CNAG_00879 NAD-specific glutamate dehydrogenase in Cryptococcus neoformans

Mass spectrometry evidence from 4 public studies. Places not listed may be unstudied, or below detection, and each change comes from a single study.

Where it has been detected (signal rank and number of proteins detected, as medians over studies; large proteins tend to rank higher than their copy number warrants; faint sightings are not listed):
cultured cells [rank 360 of 2700 (3 studies, 340 to 550)]

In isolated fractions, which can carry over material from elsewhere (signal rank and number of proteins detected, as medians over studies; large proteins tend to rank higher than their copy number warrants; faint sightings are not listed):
cultured cells, cytoplasm [rank 24 of 820 (1 study)]

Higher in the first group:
DMEM at 37°C and 5% CO2 vs YPD at 30°C, wild type, in Cryptococcus neoformans KN99 cells: 2.5× (n=4)